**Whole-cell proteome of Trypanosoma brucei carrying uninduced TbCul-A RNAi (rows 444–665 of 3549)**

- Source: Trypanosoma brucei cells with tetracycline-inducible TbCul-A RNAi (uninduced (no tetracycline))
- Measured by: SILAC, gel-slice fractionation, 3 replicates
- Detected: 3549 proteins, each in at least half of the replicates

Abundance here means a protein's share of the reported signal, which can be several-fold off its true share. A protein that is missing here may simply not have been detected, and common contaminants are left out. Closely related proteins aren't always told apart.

id,description,amount (ppm)
Tb927.8.3060,"cytosolic leucyl aminopeptidase, putative,metallo-peptidase, Clan MF, Family M17",320
Tb927.4.590,"hypothetical protein, conserved",320
Tb927.8.2030,"hypothetical protein, conserved",320
Tb927.6.4020,"hypothetical protein, conserved",320
Tb927.10.2530,"adenylate kinase, putative",320
Tb927.10.5380,"intraflagellar transport protein IFT122, putative",320
Tb927.10.6370,"60S ribosomal proteins L37, putative",320
Tb927.11.15100,,320
Tb927.10.4450,"stress-inducible protein STI1-like, putative",320
Tb927.5.2410,"kinesin, putative",320
Tb927.6.1800,"protein phosphatase 2C, putative",310
Tb927.6.400,"peptidase M20/M25/M40, putative",310
Tb927.3.5090,"tryparedoxin, putative",310
Tb927.4.2030,ALBA-Domain Protein (ALBA4),310
PBP1,PAB1-binding protein 1,310
Tb927.4.2000,"ruvB-like DNA helicase, putative,ATP-dependent DNA helicase, putative",310
PIFTC3,Intraflagellar transport protein 56 homolog,300
Tb927.2.2770,"hypothetical protein, conserved",300
Tb927.11.9860,"hypothetical protein, conserved",300
Tb927.10.6060,"universal minicircle sequence binding protein (UMSBP), putative,DNA-binding protein HEXBP, putative,zinc finger protein",300
Tb927.3.3410,"aspartyl aminopeptidase, putative,metallo-peptidase, Clan MH, Family M20",300
Tb927.8.650,"cation-transporting ATPase, putative",300
Tb927.8.6580,"succinate dehydrogenase flavoprotein, putative",300
Tb927.4.450,"coatomer alpha subunit, putative (TbCoatomerAlpha)",300
Tb927.11.16090,"outer dynein arm docking complex, putative (DC2)",300
Tb927.5.3810,"orotidine-5-phosphate decarboxylase/orotate phosphoribosyltransferase, putative,OMPDCase-OPRTase, putative",300
Tb927.5.2080,"guanosine monophosphate reductase, putative",300
Tb927.2.820,"retrotransposon hot spot protein (RHS, pseudogene), putative,retrotransposon hot spot protein 1 (RHS1), interrupted",300
Tb927.1.1560,"vesicular-fusion protein nsf, putative,N-ethylmaleimide sensitive factor (NsF)",300
Tb927.9.6530,unspecified product,300
Tb927.11.13250,"eukaryotic translation initiation factor 2 gamma, putative (eIF-2-gamma)",300
Tb927.11.4820,"60S ribosomal protein L17, putative",290
Tb927.10.14470,"intraflagellar transport protein IFT140, putative (IFT140)",290
Tb927.9.14370,"60S ribosomal protein L26, putative",290
Tb927.9.8130,"nascent polypeptide associated complex subunit, putative",290
Tb927.2.2160,"paraflagellar rod component, putative (PFC11)",290
Tb927.3.4680,"RAB GDP dissociation inhibitor alpha, putative",290
Tb927.10.9360,"hypothetical protein, conserved",290
Tb927.7.3740,"hypothetical protein, conserved",290
Tb927.5.2850,"radial spoke protein RSP2, putative",290
Tb05.5K5.420,"variant surface glycoprotein (VSG, pseudogene), putative,BAC from homologous region on chr5",290
Tb927.7.2190,"hypothetical protein, conserved",290
Tb927.9.5320,"nucleolar RNA binding protein, putative",290
Tb927.7.3980,"immunodominant antigen, putative,tc40 antigen-like",290
Tb927.5.890,"oligosaccharyl transferase subunit, putative",290
Tb927.11.6170,"protein transport protein SEC31, putative,cytosolic coat protein, putative",280
Tb927.7.3680,"ubiquitin/ribosomal protein S27a, putative",280
Tb927.2.6050,beta prime COP protein,280
Tb927.4.2530,"hypothetical protein, conserved",280
Tb927.11.13180,hypothetical protein conserved,280
Tb927.10.1390,"hypoxanthine-guanine phosphoribosyltransferase, putative",280
Tb927.11.1020,"ribokinase, putative",280
Tb927.11.3380,"Ran-binding protein 1, putative",280
Tb927.10.230,"proteasome alpha 5 subunit, putative,20S proteasome subunit alpha 5",270
Tb927.3.4040,"hypothetical protein, conserved",270
Tb927.11.8440,"haloacid dehalogenase-like hydrolase, putative",270
Tb927.9.9550,"hypothetical protein, conserved",270
Tb927.11.10690,"hypothetical protein, conserved",270
Tb927.8.3840,"hypothetical protein, conserved",270
Tb927.6.4320,"hypothetical protein, conserved",270
Tb927.6.2740,pyridoxal kinase (pdxK),270
Tb927.11.4480,"radial spoke protein RSP4/6, putative",260
Tb927.11.14100,,260
Tb927.10.12960,"ras-related protein rab-5,small GTPase, putative (RAB5A)",260
Tb927.11.1710,"mitochondrial RNA binding protein 1,gBP21, MRP1 (GBP21)",260
Tb927.3.3190,"serine/threonine-protein kinase, putative,protein kinase, putative",260
Tb927.9.8720,"fructose-1,6-bisphosphatase (FBPase)",260
Tb927.11.13780,profilin,260
Tb927.10.6070,"universal minicircle sequence binding protein (UMSBP), putative,predicted zinc finger protein",260
Tb927.4.1270,"ruvB-like DNA helicase, putative",260
Tb927.11.6440,"hypothetical protein, conserved",260
Tb927.9.2520,microtubule- associated protein (GB4),260
Tb927.10.6970,"dipeptidyl-peptidase 8-like serine peptidase,serine peptidase, Clan SC, Family S9B",250
Tb927.11.1560,"1,2-Dihydroxy-3-keto-5-methylthiopentene dioxygenase, putative",250
Tb927.5.309b,Invariant surface glycoprotein,250
Tb927.9.9780,"peptidyl-prolyl cis-trans isomerase (cyclophilin- 40), putative,cyclophilin-40, putative",250
Tb927.10.390,"hypothetical protein, conserved",250
Tb927.11.11460,"hypothetical protein, conserved",250
Tb927.5.4420,"nucleolar RNA helicase II, putative,nucleolar RNA helicase Gu, putative",250
Tb927.10.290,"proteasome alpha 2 subunit, putative",250
Tb927.9.1850,"60S ribosomal protein L35, putative",250
Tb927.3.5620,"hypothetical protein, conserved",250
Tb927.9.8000,"ubiquitin-conjugating enzyme E2, putative,ubiquitin carrier protein, putative,ubiquitin-protein ligase, putative",250
Tb927.11.9400,"hypothetical protein, conserved",250
Tb927.7.2100,"GMP synthase, putative,glutamine amidotransferase, putative",250
Tb927.11.6230,"pretranslocation protein, alpha subunit, putative,SEC61-like (pretranslocation process) protein, putative",250
Tb927.3.5060,"hypothetical protein, conserved",250
Tb927.4.870,"dynein heavy chain, putative",250
Tb927.11.2690,"succinyl-coA:3-ketoacid-coenzyme A transferase, mitochondrial precursor, putative",240
Tb927.7.5210,"hypothetical protein, conserved",240
Tb927.11.9420,"ATP synthase, putative",240
Tb927.7.4290,"hypothetical protein, conserved",240
Tb927.10.5670,"N-acetyltransferase subunit Nat1, putative (NAT1)",240
Tb927.8.3250,"dynein heavy chain, putative",240
Tb927.5.1260,"hypothetical protein, conserved",240
Tb927.11.4660,"kinesin, putative,MCAK-like kinesin, putative,kinesin family member 6, putative (Kif13-2)",240
Tb927.6.1660,"hypothetical protein, conserved",240
Tb927.10.7500,fibrillarin (NOP1),240
Tb927.5.3030,"intraflagellar transport protein IFT122, putative (IFT122B)",240
Tb927.3.1590,mitochondrial RNA binding complex 1 subunit (MRB1590),240
Tb927.9.9210,"60S ribosomal protein L37, putative",240
Tb927.8.3770,"mitogen-activated protein kinase, putative (MPK10)",240
Tb927.10.13360,"elongation factor Tu, putative",240
Tb927.2.5660,"adenylate kinase, putative (ADKA)",240
Tb927.10.6310,"major vault protein, putative (MVP)",240
TB927.1.3200,"SGT1-like protein, putative",240
Tb927.11.7350,"histone H2B variant, putative (H2BVAR)",230
Tb927.2.5060,"GTP binding protein, putative",230
Tb927.8.4330,small GTP-binding protein Rab11 (RAB11),230
Tb05.5K5.200,"guanine deaminase, putative,guanase, putative,guanine aminase, putative,guanine aminohydrolase, putative",230
Tb927.11.260,predicted WD40 repeat protein (PIFTF6),230
Tb927.10.15440,"hypothetical protein, conserved",230
Tb927.2.1680,"cyclophilin-type peptidyl-prolyl cis-trans isomerase, putative",230
Tb927.11.8260,carbonic anhydrase-like protein,230
Tb927.3.4840,"ubiquitin hydrolase, putative,cysteine peptidase, Clan CA, family C19, putative",230
Tb927.4.1920,"GPI transamidase, putative (TbGPI16)",230
Tb927.7.1780,"Adenine phosphoribosyltransferase, putative",230
Tb927.9.15070,"hypothetical protein, conserved",230
Tb927.5.1360,nucleoside 2-deoxyribosyltransferase (NDRT),220
Tb927.7.3620,"tyrosyl-tRNA synthetase, putative",220
Tb927.11.1890,"hypothetical protein, conserved",220
Tb927.11.13230,"hypothetical protein, conserved",220
Tb927.10.14510,"hypothetical protein, conserved",220
Tb927.11.2400,"hypothetical protein, conserved",220
Tb927.10.3280,"60S ribosomal proteins L38, putative",220
Tb927.10.6800,"developmentally regulated GTP-binding protein, putative",220
Tb927.9.5040,cAMP-specific phosphodiesterase (PDEB1),220
Tb927.5.2950,"hypothetical protein, conserved",220
Tb927.3.2490,"hypothetical protein, conserved",220
Tb927.5.310,hypothetical protein,220
Tb927.7.3180,"Mu-adaptin 1, putative,adaptor complex AP-1 medium subunit, putative",220
Tb927.8.4060,"flagellum-adhesion glycoprotein, putative",220
Tb927.10.830,"adenylate kinase, putative",220
Tb927.7.4460,"hypothetical protein, conserved",220
Tb927.6.2200,"hypothetical protein, conserved",220
Tb927.11.15480,"heat shock protein Hsp20, putative",220
Tb927.10.12840,mitochondrial carrier protein (MCP12),210
Tb927.10.2370,"RNA-binding protein, putative (LA)",210
Tb927.10.2770,"eukaryotic translation initiation factor 5, putative",210
Tb927.2.4330,,210
Tb927.5.390,"75 kDa invariant surface glycoprotein, putative",210
Tb11.v5.0826,"expression site-associated gene (ESAG) protein, putative",210
Tb927.10.1040,"serine carboxypeptidase III precursor, putative,serine carboxypeptidase (CBP1) precursor, putative,serine peptidase, Clan SC, Family S10 (CBP1)",210
Tb927.9.5150,"ribosomal protein S6, putative,NHP2/RS6-like protein (NHP2)",210
Tb927.10.4640,"eukaryotic translation initiation factor 3 subunit L, putative",210
Tb927.11.8950,leucine rich repeat (TbLRRP1),210
Tb11.v5.0394,"hypothetical protein, conserved",210
Tb927.5.1660,"protein phosphatase 2C, putative",210
Tb927.4.4700,"hypothetical protein, conserved",210
Tb927.11.6390,"hypothetical protein, conserved",210
Tb927.10.200,"vacuolar ATP synthase, putative",210
Tb927.6.1090,proteasome regulatory ATPase subunit 3 (RPT3),210
Tb927.6.4440,"hypothetical protein, conserved",210
Tb927.5.1900,"hypothetical protein, conserved",210
Tb927.10.11760,pumilio/PUF RNA binding protein 6 (PUF6),210
Tb927.9.8450,adenylate kinase (ADKG),200
Tb927.11.4900,"guanine nucleotide-binding beta subunit-like protein,G-protein (beta)-like protein,beta transducin-like protein",200
Tb927.10.1630,unspecified product (RLI),200
Tb927.5.1140,choline/ethanolamine kinase (C/EK1),200
Tb927.9.11050,"4E-interacting protein, putative",200
Tb927.10.7060,"nucleoporin interacting component (NUP93), putative",200
Tb927.6.4000,"small glutamine-rich tetratricopeptide repeat protein, putative (SGT)",200
Tb927.11.2300,"eukaryotic peptide chain release factor subunit 1, putative (ERF1)",200
Tb927.10.2900,"importin beta-1 subunit, putative",200
Tb927.10.12040,"protein kinase, putative,mitogen-activated protein kinase 11, putative",200
Tb927.10.5140,"protein kinase, putative,mitogen-activated protein kinase 2, putative",200
Tb927.11.15130,"chaperone protein DNAj, putative,heat shock protein-like protein, putative",200
Tb927.9.11480,"hypothetical protein, conserved",200
Tb927.11.11220,"dynein heavy chain, putative",200
Tb927.4.1850,"hypothetical protein, conserved",200
Tb927.2.2440,proteasome regulatory non-ATPase subunit 6 (RPN6),200
Tb927.10.14770,"protein kinase, putative",200
Tb927.10.14180,"protein transport protein SEC13, putative,cytosolic coat protein, putative",200
Tb927.5.2320,"hypothetical protein, conserved",200
Tb927.8.7020,"peptidase, putative,metallo-peptidase, Clan ME, Family M16",190
Tb927.11.3280,"kinesin, putative,MCAK-like kinesin, putative (Kif13-5)",190
Tb927.8.4280,"nuclear transport factor 2, putative",190
Tb927.10.2270,"vacuolar protein sorting-associated protein 35, putative",190
Tb927.10.13710,"hypothetical protein, conserved",190
Tb927.11.2570,"hypothetical protein, conserved",190
Tb927.4.3890,"ATP-dependent RNA helicase, putative",190
Tb927.8.1510,"ATP-dependent DEAD/H RNA helicase, putative",190
Tb927.11.6510,"40S ribosomal protein S21, putative",190
Tb927.11.15990,nucleoporin Nup109 (TbNup109),190
Tb927.10.170,"pseudouridine synthase, Cbf5p",190
Tb927.6.5130,"60S acidic ribosomal protein P2, putative",190
Tb927.2.3780,"translation initiation factor IF-2, putative",190
Tb927.5.1100,peroxisome targeting signal 1 receptor (TbPEX5),190
Tb927.3.3610,"peroxisomal targeting signal type 2 receptor, putative,peroxin 7 (PEX7)",190
Tb927.11.13520,"hypothetical protein, conserved",190
Tb927.11.14120,"phenylalanyl-tRNA synthetase alpha chain, putative",190
Tb927.8.810,"radial spoke protein RSP9, putative",190
Tb927.11.1330,"hypothetical protein, conserved",190
Tb927.3.4630,"UDP-glucose:glycoprotein glucosyltransferase, putative",190
Tb927.11.3030,"phosphoribosylpyrophosphate synthetase, putative (PRS)",190
Tb927.9.8990,"hypothetical protein, conserved",180
Tb927.7.190,"thimet oligopeptidase A, putative,metallo- peptidase, Clan MA(E) Family M3, putative (OPA)",180
Tb927.2.560,"retrotransposon hot spot protein 4 (RHS4), putative",180
Tb927.10.1490,"hypothetical protein, conserved",180
Tb927.2.280,"retrotransposon hot spot protein 2 (RHS2), putative",180
Tb927.11.10560,"eukaryotic translation initation factor 4 gamma, putative",180
Tb927.10.2380,"hypothetical protein, conserved",180
Tb927.11.15150,"1-acyl-sn-glycerol-3-phosphate acyltransferase, putative",180
Tb927.10.6080,"proteasome beta 5 subunit, putative,proteasome beta 5 subunit (PRCE)",180
Tb927.8.2080,"hypothetical protein, conserved",180
Tb927.10.14750,"fibrillarin, putative",180
Tb927.10.14780,"protein kinase, putative,mitogen-activated protein kinase kinase kinase, putative",180
Tb927.6.2360,"adenosine kinase, putative",180
Tb927.9.9940,,180
Tb927.11.14460,"ADP-ribosylation factor GTPase activating protein 1, putative",180
Tb927.6.4370,eukaryotic translation initiation factor 3 subunit 7-like protein,180
Tb927.11.980,Nucleoporin (TbNup158),180
Tb927.9.9820,"glyceraldehyde-3-phosphate dehydrogenase, putative",180
Tb927.11.2130,proteasome regulatory non-ATP-ase subunit 3 (RPN3),180
TB927.1.1100,Uncharacterized protein,180
Tb927.5.1710,"ribonucleoprotein p18, mitochondrial precursor, putative",180
Tb927.9.2590,"hypothetical protein, conserved",180
Tb11.v5.0624,"retrotransposon hot spot protein (PHS), putative",180
Tb927.10.3520,protease regulatory ATPase subunit 4 (RPT4),180
Tb927.3.2310,,180
Tb927.10.7570,"dihydrolipoamide acetyltransferase E2 subunit, putative",170
Tb927.3.1670,"hypothetical protein, conserved",170